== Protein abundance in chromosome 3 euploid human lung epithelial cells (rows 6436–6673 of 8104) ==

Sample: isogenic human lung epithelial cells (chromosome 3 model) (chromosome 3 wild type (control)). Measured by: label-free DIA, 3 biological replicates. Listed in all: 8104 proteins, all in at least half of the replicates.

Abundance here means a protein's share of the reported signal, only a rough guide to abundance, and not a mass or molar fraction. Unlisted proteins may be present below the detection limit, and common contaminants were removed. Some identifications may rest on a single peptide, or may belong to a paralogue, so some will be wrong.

ANKRD10 [Q9NXR5]: 7.6 ppm; FBXL15 [Q9H469]: 7.6 ppm; MTHFR [P42898]: 7.6 ppm; NR2C2 [P49116]: 7.6 ppm; FUT11 [Q495W5]: 7.6 ppm; ZMYM1 [Q5SVZ6]: 7.5 ppm; HMOX1 [P09601]: 7.5 ppm; TIMP3 [P35625]: 7.5 ppm; UCHL1 [P09936]: 7.5 ppm; USF1 [P22415]: 7.5 ppm; GUSB [P08236]: 7.5 ppm; PRKD3 [O94806]: 7.5 ppm; DLG5 [Q8TDM6]: 7.5 ppm; USP40 [Q9NVE5]: 7.5 ppm; MAP3K2 [Q9Y2U5]: 7.5 ppm; CHPF [Q8IZ52]: 7.5 ppm; ZDHHC20 [Q5W0Z9]: 7.5 ppm; AFAP1L2 [Q8N4X5]: 7.5 ppm; H1-6 [P22492]: 7.5 ppm; RRAD [P55042]: 7.5 ppm; MED13L [Q71F56]: 7.4 ppm; STARD4 [Q96DR4]: 7.4 ppm; MICA [Q29983]: 7.4 ppm; ZNF629 [Q9UEG4]: 7.4 ppm; WDR45 [Q9Y484]: 7.4 ppm; TAB2 [Q9NYJ8]: 7.4 ppm; NIPA1 [Q7RTP0]: 7.4 ppm; ZMIZ2 [Q8NF64]: 7.4 ppm; DTWD1 [Q8N5C7]: 7.4 ppm.
RAB3B [P20337]: 7.4 ppm; MICAL1 [Q8TDZ2]: 7.3 ppm; TOPBP1 [Q92547]: 7.3 ppm; SKP2 [Q13309]: 7.3 ppm; NTAN1 [Q96AB6]: 7.3 ppm; WIPI1 [Q5MNZ9]: 7.3 ppm; NF2 [P35240]: 7.3 ppm; SLC23A2 [Q9UGH3]: 7.3 ppm; APC [P25054]: 7.3 ppm; ITFG1 [Q8TB96]: 7.3 ppm; LEPROTL1 [O95214]: 7.3 ppm; SAP30L [Q9HAJ7]: 7.3 ppm; ERICH1 [Q86X53]: 7.3 ppm; BLOC1S6 [Q9UL45]: 7.3 ppm; UNK [Q9C0B0]: 7.3 ppm; TTC7A [Q9ULT0]: 7.3 ppm; DCUN1D3 [Q8IWE4]: 7.3 ppm; STK17A [Q9UEE5]: 7.3 ppm; MOB3A [Q96BX8]: 7.3 ppm; ABHD6 [Q9BV23]: 7.3 ppm; SYN1 [P17600]: 7.2 ppm; LYSMD3 [Q7Z3D4]: 7.2 ppm; GALNT1 [Q10472]: 7.2 ppm; GABPB1 [Q06547]: 7.2 ppm; WRN [Q14191]: 7.2 ppm; STK25 [O00506]: 7.2 ppm; CPNE2 [Q96FN4]: 7.2 ppm; TP73 [O15350]: 7.2 ppm; SMYD2 [Q9NRG4]: 7.2 ppm.
STK32C [Q86UX6]: 7.2 ppm; EMSY [Q7Z589]: 7.2 ppm; TMEM50B [P56557]: 7.2 ppm; OGFRL1 [Q5TC84]: 7.2 ppm; SLC2A6 [Q9UGQ3]: 7.2 ppm; PASK [Q96RG2]: 7.1 ppm; IRAK3 [Q9Y616]: 7.1 ppm; CCNT2 [O60583]: 7.1 ppm; EGR1 [P18146]: 7.1 ppm; KANSL1 [Q7Z3B3]: 7.1 ppm; ZNF106 [Q9H2Y7]: 7.1 ppm; CDK17 [Q00537]: 7.1 ppm; SPATA31G1 [Q5VYM1]: 7.1 ppm; ZNF451 [Q9Y4E5]: 7.1 ppm; MSL1 [Q68DK7]: 7.1 ppm; GXYLT1 [Q4G148]: 7.1 ppm; SLC11A2 [P49281]: 7.1 ppm; FAM83A [Q86UY5]: 7.1 ppm; ZFP64 [Q9NTW7]: 7.1 ppm; YAF2 [Q8IY57]: 7.1 ppm; TMUB2 [Q71RG4]: 7.1 ppm; PDK2 [Q15119]: 7.1 ppm; PRDM10 [Q9NQV6]: 7.1 ppm; ABITRAM [Q9NX38]: 7.1 ppm; ARHGAP12 [Q8IWW6]: 7.1 ppm; ING2 [Q9H160]: 7.1 ppm; RCCD1 [A6NED2]: 7 ppm; SLC35F2 [Q8IXU6]: 7 ppm; SDHAF3 [Q9NRP4]: 7 ppm.
CLDN4 [O14493]: 7 ppm; NKIRAS2 [Q9NYR9]: 7 ppm; LMBR1 [Q8WVP7]: 7 ppm; NMNAT3 [Q96T66]: 7 ppm; PKMYT1 [Q99640]: 7 ppm; ARVCF [O00192]: 7 ppm; COA1 [Q9GZY4]: 7 ppm; IFT22 [Q9H7X7]: 7 ppm; UBALD1 [Q8TB05]: 7 ppm; DPH7 [Q9BTV6]: 7 ppm; SSX2IP [Q9Y2D8]: 7 ppm; ZNF414 [Q96IQ9]: 7 ppm; CDPF1 [Q6NVV7]: 7 ppm; GPCPD1 [Q9NPB8]: 7 ppm; CANT1 [Q8WVQ1]: 7 ppm; PHAF1 [Q9BSU1]: 6.9 ppm; GALT [P07902]: 6.9 ppm; SLC35B4 [Q969S0]: 6.9 ppm; TRIM4 [Q9C037]: 6.9 ppm; CEMIP2 [Q9UHN6]: 6.9 ppm; TGIF1 [Q15583]: 6.9 ppm; INPP5B [P32019]: 6.9 ppm; RPP21 [Q9H633]: 6.9 ppm; XPA [P23025]: 6.9 ppm; CRB3 [Q9BUF7]: 6.9 ppm; VEZT [Q9HBM0]: 6.9 ppm; PEG10 [Q86TG7]: 6.9 ppm; FOXJ2 [Q9P0K8]: 6.9 ppm; HJURP [Q8NCD3]: 6.9 ppm.
UBE2J2 [Q8N2K1]: 6.9 ppm; RAVER2 [Q9HCJ3]: 6.9 ppm; NSMAF [Q92636]: 6.9 ppm; KIAA0930 [Q6ICG6]: 6.9 ppm; KHNYN [O15037]: 6.9 ppm; SPG11 [Q96JI7]: 6.8 ppm; CCPG1 [Q9ULG6]: 6.8 ppm; MSL2 [Q9HCI7]: 6.8 ppm; ZFYVE21 [Q9BQ24]: 6.8 ppm; TCF3 [P15923]: 6.8 ppm; PPP2R2D [Q66LE6]: 6.8 ppm; DGKZ [Q13574]: 6.8 ppm; PCGF6 [Q9BYE7]: 6.8 ppm; CENPK [Q9BS16]: 6.8 ppm; PLEKHO2 [Q8TD55]: 6.8 ppm; CROCC [Q5TZA2]: 6.8 ppm; PJA2 [O43164]: 6.8 ppm; DCAF6 [Q58WW2]: 6.8 ppm; TFE3 [P19532]: 6.8 ppm; SFT2D3 [Q587I9]: 6.8 ppm; ALG13 [Q9NP73]: 6.7 ppm; GIGYF1 [O75420]: 6.7 ppm; MED28 [Q9H204]: 6.7 ppm; DDR1 [Q08345]: 6.7 ppm; AMDHD2 [Q9Y303]: 6.7 ppm; SYNE3 [Q6ZMZ3]: 6.7 ppm; SLC30A9 [Q6PML9]: 6.7 ppm; MSRB2 [Q9Y3D2]: 6.7 ppm; SLC6A15 [Q9H2J7]: 6.7 ppm.
TMEM18 [Q96B42]: 6.7 ppm; RLF [Q13129]: 6.7 ppm; EP400P1 [Q6ZTU2]: 6.7 ppm; LTO1 [Q8WV07]: 6.7 ppm; CDCA7 [Q9BWT1]: 6.7 ppm; ETFRF1 [Q6IPR1]: 6.7 ppm; CCNL2 [Q96S94]: 6.7 ppm; RAB8B [Q92930]: 6.7 ppm; MIS18A [Q9NYP9]: 6.7 ppm; SIRT7 [Q9NRC8]: 6.7 ppm; POF1B [Q8WVV4]: 6.7 ppm; HABP4 [Q5JVS0]: 6.7 ppm; IVL [P07476]: 6.7 ppm; PAN3 [Q58A45]: 6.6 ppm; ACADS [P16219]: 6.6 ppm; HYCC1 [Q9BYI3]: 6.6 ppm; VPS13A [Q96RL7]: 6.6 ppm; ARID4B [Q4LE39]: 6.6 ppm; DROSHA [Q9NRR4]: 6.6 ppm; TCEA3 [O75764]: 6.6 ppm; SPRY4 [Q9C004]: 6.6 ppm; CLMN [Q96JQ2]: 6.6 ppm; TMEM30B [Q3MIR4]: 6.6 ppm; RPAP2 [Q8IXW5]: 6.6 ppm; DHX32 [Q7L7V1]: 6.6 ppm; ZYG11B [Q9C0D3]: 6.6 ppm; BRWD1 [Q9NSI6]: 6.6 ppm; ATP11B [Q9Y2G3]: 6.6 ppm; TRNAU1AP [Q9NX07]: 6.6 ppm.
LY6D [Q14210]: 6.6 ppm; MEX3D [Q86XN8]: 6.6 ppm; GNA15 [P30679]: 6.6 ppm; FAM117B [Q6P1L5]: 6.6 ppm; KLF13 [Q9Y2Y9]: 6.6 ppm; FAIM [Q9NVQ4]: 6.6 ppm; ING4 [Q9UNL4]: 6.6 ppm; PPP1R13B [Q96KQ4]: 6.6 ppm; CLASRP [Q8N2M8]: 6.6 ppm; MAD2L2 [Q9UI95]: 6.6 ppm; TMEM177 [Q53S58]: 6.6 ppm; MMADHC [Q9H3L0]: 6.5 ppm; ESPN [B1AK53]: 6.5 ppm; SCAI [Q8N9R8]: 6.5 ppm; TPRG1L [Q5T0D9]: 6.5 ppm; YJU2B [P13994]: 6.5 ppm; UBXN2A [P68543]: 6.5 ppm; TAF4 [O00268]: 6.5 ppm; SSBP2 [P81877]: 6.5 ppm; ACP6 [Q9NPH0]: 6.5 ppm; NHS [Q6T4R5]: 6.5 ppm; TMEM238 [C9JI98]: 6.5 ppm; TMCO6 [Q96DC7]: 6.5 ppm; LZTS1 [Q9Y250]: 6.5 ppm; ZER1 [Q7Z7L7]: 6.5 ppm; SMAGP [Q0VAQ4]: 6.5 ppm; KCTD21 [Q4G0X4]: 6.5 ppm; TAPT1 [Q6NXT6]: 6.4 ppm; WDR20 [Q8TBZ3]: 6.4 ppm.
RBM18 [Q96H35]: 6.4 ppm; DIP2A [Q14689]: 6.4 ppm; NAF1 [Q96HR8]: 6.4 ppm; NAGPA [Q9UK23]: 6.4 ppm; CTSH [P09668]: 6.4 ppm; METTL9 [Q9H1A3]: 6.4 ppm; TMEM168 [Q9H0V1]: 6.4 ppm; SZT2 [Q5T011]: 6.4 ppm; PHF21A [Q96BD5]: 6.4 ppm; PACC1 [Q9H813]: 6.4 ppm; ATXN1L [P0C7T5]: 6.4 ppm; FLCN [Q8NFG4]: 6.4 ppm; RNASEL [Q05823]: 6.4 ppm; PDE4D [Q08499]: 6.4 ppm; PHKA1 [P46020]: 6.4 ppm; RNPC3 [Q96LT9]: 6.4 ppm; STARD10 [Q9Y365]: 6.4 ppm; TMLHE [Q9NVH6]: 6.4 ppm; RNF10 [Q8N5U6]: 6.4 ppm; BCDIN3D [Q7Z5W3]: 6.3 ppm; SLC12A6 [Q9UHW9]: 6.3 ppm; USP32 [Q8NFA0]: 6.3 ppm; DOCK1 [Q14185]: 6.3 ppm; PRKACB [P22694]: 6.3 ppm; ISG20 [Q96AZ6]: 6.3 ppm; PUS10 [Q3MIT2]: 6.3 ppm; LHFPL2 [Q6ZUX7]: 6.3 ppm; CYRIA [Q9H0Q0]: 6.3 ppm; MTMR10 [Q9NXD2]: 6.3 ppm.
MAN1A2 [O60476]: 6.3 ppm; TMOD2 [Q9NZR1]: 6.3 ppm; TRIM41 [Q8WV44]: 6.3 ppm; TK2 [O00142]: 6.3 ppm; GJB3 [O75712]: 6.3 ppm; CBLC [Q9ULV8]: 6.3 ppm.